Title: BT_0599 (UDP-glucose 6-dehydrogenase) in Bacteroides thetaiotaomicron

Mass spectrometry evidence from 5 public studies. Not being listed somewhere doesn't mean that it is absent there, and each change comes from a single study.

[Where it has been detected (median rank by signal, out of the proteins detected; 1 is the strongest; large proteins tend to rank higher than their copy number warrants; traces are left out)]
- cultured cells (Bacteroides thetaiotaomicron with Agathobacter rectalis) — no. 880 of 2000 (1 study)
- cultured cells — no. 920 of 1900 (4 studies, 760 to 1400)

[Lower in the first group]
- bamH deletion vs wild type, in total membrane fraction of Bacteroides thetaiotaomicron VPI-5482 cultured anaerobically in rich medium: 2.5x (n=3)